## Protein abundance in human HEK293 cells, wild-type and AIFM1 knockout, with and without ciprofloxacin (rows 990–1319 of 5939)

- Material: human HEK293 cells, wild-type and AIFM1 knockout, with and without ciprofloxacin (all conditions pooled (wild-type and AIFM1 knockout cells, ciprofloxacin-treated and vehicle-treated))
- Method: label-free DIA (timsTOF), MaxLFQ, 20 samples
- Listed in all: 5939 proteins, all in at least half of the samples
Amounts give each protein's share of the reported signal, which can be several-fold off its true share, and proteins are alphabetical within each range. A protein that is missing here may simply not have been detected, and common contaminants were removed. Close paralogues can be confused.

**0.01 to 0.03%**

| Gene name | Protein id | Name |
| --- | --- | --- |
| AAGAB | Q6PD74 | Alpha- and gamma-adaptin-binding protein p34 |
| AAR2 | Q9Y312 | Protein AAR2 homolog |
| AARS2 | Q5JTZ9 | Alanine--tRNA ligase, mitochondrial |
| ABCB7 | O75027 | Iron-sulfur clusters transporter ABCB7, mitochondrial |
| ACAA2 | P42765 | 3-ketoacyl-CoA thiolase, mitochondrial |
| ACACA | Q13085 | Acetyl-CoA carboxylase 1 |
| ACAD9 | Q9H845 | Complex I assembly factor ACAD9, mitochondrial |
| ACAT2 | Q9BWD1 | Acetyl-CoA acetyltransferase, cytosolic |
| ACIN1 | Q9UKV3 | Apoptotic chromatin condensation inducer in the nucleus |
| ACOT9 | Q9Y305 | Acyl-coenzyme A thioesterase 9, mitochondrial |
| ADISSP | Q9GZN8 | Adipose-secreted signaling protein |
| AGL | P35573 | Glycogen debranching enzyme |
| AGTRAP | Q6RW13 | Type-1 angiotensin II receptor-associated protein |
| AIMP2 | Q13155 | Aminoacyl tRNA synthase complex-interacting multifunctional protein 2 |
| AKAP12 | Q02952 | A-kinase anchor protein 12 |
| AKAP8L | Q9ULX6 | A-kinase anchor protein 8-like |
| ALDH1A2 | O94788 | Retinal dehydrogenase 2 |
| ALDH1B1 | P30837 | Aldehyde dehydrogenase X, mitochondrial |
| ANKFY1 | Q9P2R3 | Rabankyrin-5 |
| ANKRD17 | O75179 | Ankyrin repeat domain-containing protein 17 |
| AP2A1 | O95782 | AP-2 complex subunit alpha-1 |
| AP2B1 | P63010 | AP-2 complex subunit beta |
| ARGLU1 | Q9NWB6 | Arginine and glutamate-rich protein 1 |
| ARL6IP4 | Q66PJ3 | ADP-ribosylation factor-like protein 6-interacting protein 4 |
| ARL6IP5 | O75915 | PRA1 family protein 3 |
| ARMC6 | Q6NXE6 | Armadillo repeat-containing protein 6 |
| ARPC1B | O15143 | Actin-related protein 2/3 complex subunit 1B |
| ATP2B1 | P20020 | Plasma membrane calcium-transporting ATPase 1 |
| ATP5IF1 | Q9UII2 | ATPase inhibitor, mitochondrial |
| ATP5MK | Q96IX5 | ATP synthase F(0) complex subunit k, mitochondrial |
| ATP6V1A | P38606 | V-type proton ATPase catalytic subunit A |
| ATP6V1H | Q9UI12 | V-type proton ATPase subunit H |
| ATRX | P46100 | Transcriptional regulator ATRX |
| B4GALNT1 | Q00973 | Beta-1,4 N-acetylgalactosaminyltransferase 1 |
| BLM | P54132 | RecQ-like DNA helicase BLM |
| BZW1 | Q7L1Q6 | eIF5-mimic protein 2 |
| CAMK2D | Q13557 | Calcium/calmodulin-dependent protein kinase type II subunit delta |
| CAPRIN1 | Q14444 | Caprin-1 |
| CAPZA2 | P47755 | F-actin-capping protein subunit alpha-2 |
| CASP3 | P42574 | Caspase-3 |
| CCDC47 | Q96A33 | PAT complex subunit CCDC47 |
| CDC34 | P49427 | Ubiquitin-conjugating enzyme E2 R1 |
| CDC73 | Q6P1J9 | Parafibromin |
| CDIPT | O14735 | CDP-diacylglycerol--inositol 3-phosphatidyltransferase |
| CDK11B | P21127 | Cyclin-dependent kinase 11B |
| CEP170 | Q5SW79 | Centrosomal protein of 170 kDa |
| CHD1 | O14646 | Chromodomain-helicase-DNA-binding protein 1 |
| CHD8 | Q9HCK8 | Chromodomain-helicase-DNA-binding protein 8 |
| CHERP | Q8IWX8 | Calcium homeostasis endoplasmic reticulum protein |
| CHURC1 | Q8WUH1 | Protein Churchill |
| CMBL | Q96DG6 | Carboxymethylenebutenolidase homolog |
| CMPK1 | P30085 | UMP-CMP kinase |
| CNN3 | Q15417 | Calponin-3 |
| CNOT3 | O75175 | CCR4-NOT transcription complex subunit 3 |
| COASY | Q13057 | Bifunctional coenzyme A synthase |
| COMT | P21964 | Catechol O-methyltransferase |
| COX4I1 | P13073 | Cytochrome c oxidase subunit 4 isoform 1, mitochondrial |
| COX7A2 | P14406 | Cytochrome c oxidase subunit 7A2, mitochondrial |
| CPSF3 | Q9UKF6 | Cleavage and polyadenylation specificity factor subunit 3 |
| CPVL | Q9H3G5 | Probable serine carboxypeptidase CPVL |
| CRK | P46108 | Adapter molecule crk |
| CS | O75390 | Citrate synthase, mitochondrial |
| CSK | P41240 | Tyrosine-protein kinase CSK |
| CSNK2A1 | P68400 | Casein kinase II subunit alpha |
| CSNK2B | P67870 | Casein kinase II subunit beta |
| CTR9 | Q6PD62 | RNA polymerase-associated protein CTR9 homolog |
| CUL1 | Q13616 | Cullin-1 |
| DBNL | Q9UJU6 | Drebrin-like protein |
| DBR1 | Q9UK59 | Lariat debranching enzyme |
| DCAF8 | Q5TAQ9 | DDB1- and CUL4-associated factor 8 |
| DCTN4 | Q9UJW0 | Dynactin subunit 4 |
| DDI2 | Q5TDH0 | Protein DDI1 homolog 2 |
| DDX39A | O00148 | ATP-dependent RNA helicase DDX39A |
| DDX42 | Q86XP3 | ATP-dependent RNA helicase DDX42 |
| DDX50 | Q9BQ39 | ATP-dependent RNA helicase DDX50 |
| DERL1 | Q9BUN8 | Derlin-1 |
| DFFA | O00273 | DNA fragmentation factor subunit alpha |
| DHRS7 | Q9Y394 | Dehydrogenase/reductase SDR family member 7 |
| DHX30 | Q7L2E3 | ATP-dependent RNA helicase DHX30 |
| DHX38 | Q92620 | Pre-mRNA-splicing factor ATP-dependent RNA helicase PRP16 |
| DHX40 | Q8IX18 | Probable ATP-dependent RNA helicase DHX40 |
| DIAPH1 | O60610 | Protein diaphanous homolog 1 |
| DLST | P36957 | Dihydrolipoyllysine-residue succinyltransferase component of 2-oxoglutarate dehydrogenase complex, mitochondrial |
| DNAAF10 | Q96MX6 | Dynein axonemal assembly factor 10 |
| DNAJB11 | Q9UBS4 | DnaJ homolog subfamily B member 11 |
| DNAJB6 | O75190 | DnaJ homolog subfamily B member 6 |
| DPP3 | Q9NY33 | Dipeptidyl peptidase 3 |
| DYNC1LI1 | Q9Y6G9 | Cytoplasmic dynein 1 light intermediate chain 1 |
| ECHDC1 | Q9NTX5 | Ethylmalonyl-CoA decarboxylase |
| ECI1 | P42126 | Enoyl-CoA delta isomerase 1, mitochondrial |
| ELP3 | Q9H9T3 | Elongator complex protein 3 |
| EPB41 | P11171 | Protein 4.1 |
| EPHX1 | P07099 | Epoxide hydrolase 1 |
| ETFB | P38117 | Electron transfer flavoprotein subunit beta |
| EXOC2 | Q96KP1 | Exocyst complex component 2 |
| FAM50A | Q14320 | Protein FAM50A |
| FDX1 | P10109 | Adrenodoxin, mitochondrial |
| FERMT2 | Q96AC1 | Fermitin family homolog 2 |
| FH | P07954 | Fumarate hydratase, mitochondrial |
| FIP1L1 | Q6UN15 | Pre-mRNA 3'-end-processing factor FIP1 |
| FLNA | P21333 | Filamin-A |
| FTO | Q9C0B1 | Alpha-ketoglutarate-dependent dioxygenase FTO |
| FUBP1 | Q96AE4 | Far upstream element-binding protein 1 |
| FUS | P35637 | RNA-binding protein FUS |
| GATD1 | Q8NB37 | Glutamine amidotransferase-like class 1 domain-containing protein 1 |
| GBF1 | Q92538 | Golgi-specific brefeldin A-resistance guanine nucleotide exchange factor 1 |
| GCDH | Q92947 | Glutaryl-CoA dehydrogenase, mitochondrial |
| GEMIN8 | Q9NWZ8 | Gem-associated protein 8 |
| GFPT1 | Q06210 | Glutamine--fructose-6-phosphate aminotransferase [isomerizing] 1 |
| GLS | O94925 | Glutaminase kidney isoform, mitochondrial |
| GMPPA | Q96IJ6 | Mannose-1-phosphate guanylyltransferase regulatory subunit alpha |
| GMPR2 | Q9P2T1 | GMP reductase 2 |
| GNAI3 | P08754 | Guanine nucleotide-binding protein G(i) subunit alpha-3 |
| GNE | Q9Y223 | Bifunctional UDP-N-acetylglucosamine 2-epimerase/N-acetylmannosamine kinase |
| GOT1 | P17174 | Aspartate aminotransferase, cytoplasmic |
| GRHPR | Q9UBQ7 | Glyoxylate reductase/hydroxypyruvate reductase |
| GRWD1 | Q9BQ67 | Glutamate-rich WD repeat-containing protein 1 |
| GTF2F1 | P35269 | General transcription factor IIF subunit 1 |
| GTF3C1 | Q12789 | General transcription factor 3C polypeptide 1 |
| GTF3C3 | Q9Y5Q9 | General transcription factor 3C polypeptide 3 |
| GTF3C5 | Q9Y5Q8 | General transcription factor 3C polypeptide 5 |
| GYS1 | P13807 | Glycogen [starch] synthase, muscle |
| H1-4 | P10412 | Histone H1.4 |
| HDHD5 | Q9BXW7 | Haloacid dehalogenase-like hydrolase domain-containing 5 |
| HEATR1 | Q9H583 | HEAT repeat-containing protein 1 |
| HELLS | Q9NRZ9 | Lymphoid-specific helicase |
| HEXIM1 | O94992 | Protein HEXIM1 |
| HLA-B | P01889 | HLA class I histocompatibility antigen, B alpha chain |
| HMGB3 | O15347 | High mobility group protein B3 |
| HNRNPAB | Q99729 | Heterogeneous nuclear ribonucleoprotein A/B |
| HNRNPUL1 | Q9BUJ2 | Heterogeneous nuclear ribonucleoprotein U-like protein 1 |
| HNRNPUL2 | Q1KMD3 | Heterogeneous nuclear ribonucleoprotein U-like protein 2 |
| HPRT1 | P00492 | Hypoxanthine-guanine phosphoribosyltransferase |
| HSDL1 | Q3SXM5 | Inactive hydroxysteroid dehydrogenase-like protein 1 |
| HSDL2 | Q6YN16 | Hydroxysteroid dehydrogenase-like protein 2 |
| HSPA4L | O95757 | Heat shock 70 kDa protein 4L |
| HTT | P42858 | Huntingtin |
| IDH1 | O75874 | Isocitrate dehydrogenase [NADP] cytoplasmic |
| IDH3A | P50213 | Isocitrate dehydrogenase [NAD] subunit alpha, mitochondrial |
| IGF2BP2 | Q9Y6M1 | Insulin-like growth factor 2 mRNA-binding protein 2 |
| ILF2 | Q12905 | Interleukin enhancer-binding factor 2 |
| ILK | Q13418 | Scaffold protein ILK |
| IPO5 | O00410 | Importin-5 |
| JMJD6 | Q6NYC1 | Bifunctional arginine demethylase and lysyl-hydroxylase JMJD6 |
| KIF2A | O00139 | Kinesin-like protein KIF2A |
| KIF4A | O95239 | Chromosome-associated kinesin KIF4A |
| KLC1 | Q07866 | Kinesin light chain 1 |
| KPNA3 | O00505 | Importin subunit alpha-4 |
| KPNA6 | O60684 | Importin subunit alpha-7 |
| KTN1 | Q86UP2 | Kinectin |
| LAS1L | Q9Y4W2 | Ribosomal biogenesis protein LAS1L |
| LMNA | P02545 | Prelamin-A/C |
| LRPPRC | P42704 | Leucine-rich PPR motif-containing protein, mitochondrial |
| LSM7 | Q9UK45 | U6 snRNA-associated Sm-like protein LSm7 |
| MAP4 | P27816 | Microtubule-associated protein 4 |
| MAPK1 | P28482 | Mitogen-activated protein kinase 1 |
| MLF2 | Q15773 | Myeloid leukemia factor 2 |
| MON2 | Q7Z3U7 | Protein MON2 homolog |
| MRPL15 | Q9P015 | Large ribosomal subunit protein uL15m |
| MRPL19 | P49406 | Large ribosomal subunit protein bL19m |
| MRPL24 | Q96A35 | Large ribosomal subunit protein uL24m |
| MRPS5 | P82675 | Small ribosomal subunit protein uS5m |
| MTA2 | O94776 | Metastasis-associated protein MTA2 |
| MTDH | Q86UE4 | Protein LYRIC |
| MTFP1 | Q9UDX5 | Mitochondrial fission process protein 1 |
| MTPN | P58546 | Myotrophin |
| MYG1 | Q9HB07 | MYG1 exonuclease |
| NCAPD2 | Q15021 | Condensin complex subunit 1 |
| NCK1 | P16333 | SH2/SH3 adapter protein NCK1 |
| NCSTN | Q92542 | Nicastrin |
| NDUFA13 | Q9P0J0 | NADH dehydrogenase [ubiquinone] 1 alpha subcomplex subunit 13 |
| NDUFAF3 | Q9BU61 | NADH dehydrogenase [ubiquinone] 1 alpha subcomplex assembly factor 3 |
| NDUFS1 | P28331 | NADH-ubiquinone oxidoreductase 75 kDa subunit, mitochondrial |
| NDUFS2 | O75306 | NADH dehydrogenase [ubiquinone] iron-sulfur protein 2, mitochondrial |
| NECAP2 | Q9NVZ3 | Adaptin ear-binding coat-associated protein 2 |
| NHLRC2 | Q8NBF2 | NHL repeat-containing protein 2 |
| NIF3L1 | Q9GZT8 | NIF3-like protein 1 |
| NIPSNAP1 | Q9BPW8 | Protein NipSnap homolog 1 |
| NKRF | O15226 | NF-kappa-B-repressing factor |
| NUDCD2 | Q8WVJ2 | NudC domain-containing protein 2 |
| NUP155 | O75694 | Nuclear pore complex protein Nup155 |
| OXA1L | Q15070 | Mitochondrial inner membrane protein OXA1L |
| OXCT1 | P55809 | Succinyl-CoA:3-ketoacid coenzyme A transferase 1, mitochondrial |
| OXSR1 | O95747 | Serine/threonine-protein kinase OSR1 |
| PACSIN2 | Q9UNF0 | Protein kinase C and casein kinase substrate in neurons protein 2 |
| PCK2 | Q16822 | Phosphoenolpyruvate carboxykinase [GTP], mitochondrial |
| PCMT1 | P22061 | Protein-L-isoaspartate(D-aspartate) O-methyltransferase |
| PCSK6 | P29122 | Proprotein convertase subtilisin/kexin type 6 |
| PELO | Q9BRX2 | Protein pelota homolog |
| PGM1 | P36871 | Phosphoglucomutase-1 |
| PGM3 | O95394 | Phosphoacetylglucosamine mutase |
| PGRMC1 | O00264 | Membrane-associated progesterone receptor component 1 |
| PGRMC2 | O15173 | Membrane-associated progesterone receptor component 2 |
| PIN1 | Q13526 | Peptidyl-prolyl cis-trans isomerase NIMA-interacting 1 |
| PKN2 | Q16513 | Serine/threonine-protein kinase N2 |
| PLOD1 | Q02809 | Procollagen-lysine,2-oxoglutarate 5-dioxygenase 1 |
| PLPBP | O94903 | Pyridoxal phosphate homeostasis protein |
| POLA1 | P09884 | DNA polymerase alpha catalytic subunit |
| POLR2B | P30876 | DNA-directed RNA polymerase II subunit RPB2 |
| POLR3A | O14802 | DNA-directed RNA polymerase III subunit RPC1 |
| POR | P16435 | NADPH--cytochrome P450 reductase |
| PPA2 | Q9H2U2 | Inorganic pyrophosphatase 2, mitochondrial |
| PPP5C | P53041 | Serine/threonine-protein phosphatase 5 |
| PPP6R3 | Q5H9R7 | Serine/threonine-protein phosphatase 6 regulatory subunit 3 |
| PPWD1 | Q96BP3 | Peptidylprolyl isomerase domain and WD repeat-containing protein 1 |
| PRKAA2 | P54646 | 5'-AMP-activated protein kinase catalytic subunit alpha-2 |
| PRKAG1 | P54619 | 5'-AMP-activated protein kinase subunit gamma-1 |
| PRKAR1A | P10644 | cAMP-dependent protein kinase type I-alpha regulatory subunit |
| PRKCI | P41743 | Protein kinase C iota type |
| PRPF3 | O43395 | U4/U6 small nuclear ribonucleoprotein Prp3 |
| PRPF40A | O75400 | Pre-mRNA-processing factor 40 homolog A |
| PRPF6 | O94906 | Pre-mRNA-processing factor 6 |
| PRRC2C | Q9Y520 | Protein PRRC2C |
| PSMA1 | P25786 | Proteasome subunit alpha type-1 |
| PSMA7 | O14818 | Proteasome subunit alpha type-7 |
| PSMG1 | O95456 | Proteasome assembly chaperone 1 |
| PSPH | P78330 | Phosphoserine phosphatase |
| PTCD3 | Q96EY7 | Small ribosomal subunit protein mS39 |
| PTGES3 | Q15185 | Prostaglandin E synthase 3 |
| PTPN1 | P18031 | Tyrosine-protein phosphatase non-receptor type 1 |
| PTPN11 | Q06124 | Tyrosine-protein phosphatase non-receptor type 11 |
| PUM1 | Q14671 | Pumilio homolog 1 |
| PYGB | P11216 | Glycogen phosphorylase, brain form |
| QTRT1 | Q9BXR0 | Queuine tRNA-ribosyltransferase catalytic subunit 1 |
| RAB3GAP2 | Q9H2M9 | Rab3 GTPase-activating protein non-catalytic subunit |
| RAB4A | P20338 | Ras-related protein Rab-4A |
| RAB8A | P61006 | Ras-related protein Rab-8A |
| RABL3 | Q5HYI8 | Rab-like protein 3 |
| RAP2B | P61225 | Ras-related protein Rap-2b |
| RBM10 | P98175 | RNA-binding protein 10 |
| RBM25 | P49756 | RNA-binding protein 25 |
| RBMX | P38159 | RNA-binding motif protein, X chromosome |
| RFT1 | Q96AA3 | Man(5)GlcNAc(2)-PP-dolichol translocation protein RFT1 |
| RNPS1 | Q15287 | RNA-binding protein with serine-rich domain 1 |
| ROCK1 | Q13464 | Rho-associated protein kinase 1 |
| RPL36 | Q9Y3U8 | Large ribosomal subunit protein eL36 |
| RPL36A | P83881 | Large ribosomal subunit protein eL42 |
| RPL38 | P63173 | Large ribosomal subunit protein eL38 |
| RPS17 | P08708 | Small ribosomal subunit protein eS17 |
| RPS5 | P46782 | Small ribosomal subunit protein uS7 |
| RPS6KA3 | P51812 | Ribosomal protein S6 kinase alpha-3 |
| RRAS2 | P62070 | Ras-related protein R-Ras2 |
| RRM2 | P31350 | Ribonucleoside-diphosphate reductase subunit M2 |
| RTN4 | Q9NQC3 | Reticulon-4 |
| RUFY1 | Q96T51 | RUN and FYVE domain-containing protein 1 |
| SACM1L | Q9NTJ5 | Phosphatidylinositol-3-phosphatase SAC1 |
| SAE1 | Q9UBE0 | SUMO-activating enzyme subunit 1 |
| SAMHD1 | Q9Y3Z3 | Deoxynucleoside triphosphate triphosphohydrolase SAMHD1 |
| SCD | O00767 | Stearoyl-CoA desaturase |
| SCRN1 | Q12765 | Secernin-1 |
| SEC13 | P55735 | Protein SEC13 homolog |
| SEC23IP | Q9Y6Y8 | SEC23-interacting protein |
| SEC63 | Q9UGP8 | Translocation protein SEC63 homolog |
| SEPTIN8 | Q92599 | Septin-8 |
| SH3GL1 | Q99961 | Endophilin-A2 |
| SIN3A | Q96ST3 | Paired amphipathic helix protein Sin3a |
| SLC25A10 | Q9UBX3 | Mitochondrial dicarboxylate carrier |
| SLC25A24 | Q6NUK1 | Mitochondrial adenyl nucleotide antiporter SLC25A24 |
| SLC2A1 | P11166 | Solute carrier family 2, facilitated glucose transporter member 1 |
| SLC35B2 | Q8TB61 | Adenosine 3'-phospho 5'-phosphosulfate transporter 1 |
| SMAP1 | Q8IYB5 | Stromal membrane-associated protein 1 |
| SMARCA4 | P51532 | SWI/SNF-related matrix-associated actin-dependent regulator of chromatin subfamily A member 4 |
| SMS | P52788 | Spermine synthase |
| SNRNP40 | Q96DI7 | U5 small nuclear ribonucleoprotein 40 kDa protein |
| SNX1 | Q13596 | Sorting nexin-1 |
| SON | P18583 | Protein SON |
| SORD | Q00796 | Sorbitol dehydrogenase |
| SPNS1 | Q9H2V7 | Protein spinster homolog 1 |
| SRSF4 | Q08170 | Serine/arginine-rich splicing factor 4 |
| SRSF5 | Q13243 | Serine/arginine-rich splicing factor 5 |
| STRN | O43815 | Striatin |
| STRN3 | Q13033 | Striatin-3 |
| SUPT6H | Q7KZ85 | Transcription elongation factor SPT6 |
| SYNGR1 | O43759 | Synaptogyrin-1 |
| SYNGR2 | O43760 | Synaptogyrin-2 |
| TBC1D4 | O60343 | TBC1 domain family member 4 |
| TBCD | Q9BTW9 | Tubulin-specific chaperone D |
| TCERG1 | O14776 | Transcription elongation regulator 1 |
| TECR | Q9NZ01 | Very-long-chain enoyl-CoA reductase |
| TELO2 | Q9Y4R8 | Telomere length regulation protein TEL2 homolog |
| TEX264 | Q9Y6I9 | Testis-expressed protein 264 |
| TFRC | P02786 | Transferrin receptor protein 1 |
| TIMM44 | O43615 | Mitochondrial import inner membrane translocase subunit TIM44 |
| TIMM50 | Q3ZCQ8 | Mitochondrial import inner membrane translocase subunit TIM50 |
| TM9SF2 | Q99805 | Transmembrane 9 superfamily member 2 |
| TMCO1 | Q9UM00 | Calcium load-activated calcium channel |
| TMEM109 | Q9BVC6 | Voltage-gated monoatomic cation channel TMEM109 |
| TMEM11 | P17152 | Transmembrane protein 11, mitochondrial |
| TNIK | Q9UKE5 | TRAF2 and NCK-interacting protein kinase |
| TOR1AIP2 | Q8NFQ8 | Torsin-1A-interacting protein 2 |
| TP53 | P04637 | Cellular tumor antigen p53 |
| TP53BP1 | Q12888 | TP53-binding protein 1 |
| TPM1 | P09493 | Tropomyosin alpha-1 chain |
| TRA2A | Q13595 | Transformer-2 protein homolog alpha |
| TRA2B | P62995 | Transformer-2 protein homolog beta |
| TRIP10 | Q15642 | Cdc42-interacting protein 4 |
| TSR1 | Q2NL82 | Pre-rRNA-processing protein TSR1 homolog |
| TUBGCP2 | Q9BSJ2 | Gamma-tubulin complex component 2 |
| TWF1 | Q12792 | Twinfilin-1 |
| TXNDC12 | O95881 | Thioredoxin domain-containing protein 12 |
| TXNL1 | O43396 | Thioredoxin-like protein 1 |
| TYMS | P04818 | Thymidylate synthase |
| UBA3 | Q8TBC4 | NEDD8-activating enzyme E1 catalytic subunit |
| UBA6 | A0AVT1 | Ubiquitin-like modifier-activating enzyme 6 |
| UBE2A | P49459 | Ubiquitin-conjugating enzyme E2 A |
| UBE2I | P63279 | SUMO-conjugating enzyme UBC9 |
| UBQLN4 | Q9NRR5 | Ubiquilin-4 |
| UGP2 | Q16851 | UTP--glucose-1-phosphate uridylyltransferase |
| UPF3B | Q9BZI7 | Regulator of nonsense transcripts 3B |
| USP14 | P54578 | Ubiquitin carboxyl-terminal hydrolase 14 |
| USP47 | Q96K76 | Ubiquitin carboxyl-terminal hydrolase 47 |
| UTP20 | O75691 | Small subunit processome component 20 homolog |
| UXT | Q9UBK9 | Protein UXT |
| VPS26B | Q4G0F5 | Vacuolar protein sorting-associated protein 26B |
| VPS29 | Q9UBQ0 | Vacuolar protein sorting-associated protein 29 |
| WARS1 | P23381 | Tryptophan--tRNA ligase, cytoplasmic |
| WASF2 | Q9Y6W5 | Actin-binding protein WASF2 |
| WDR12 | Q9GZL7 | Ribosome biogenesis protein WDR12 |
| WDR48 | Q8TAF3 | WD repeat-containing protein 48 |
| WLS | Q5T9L3 | Protein wntless homolog |
| WNK1 | Q9H4A3 | Serine/threonine-protein kinase WNK1 |
| XPNPEP1 | Q9NQW7 | Xaa-Pro aminopeptidase 1 |
| XPO5 | Q9HAV4 | Exportin-5 |
| XRN1 | Q8IZH2 | 5'-3' exoribonuclease 1 |
| XRN2 | Q9H0D6 | 5'-3' exoribonuclease 2 |
| YKT6 | O15498 | Synaptobrevin homolog YKT6 |
| YWHAQ | P27348 | 14-3-3 protein theta |
| ZMYM4 | Q5VZL5 | Zinc finger MYM-type protein 4 |
| ZNF324 | O75467 | Zinc finger protein 324A |
| ZNRD2 | O60232 | Protein ZNRD2 |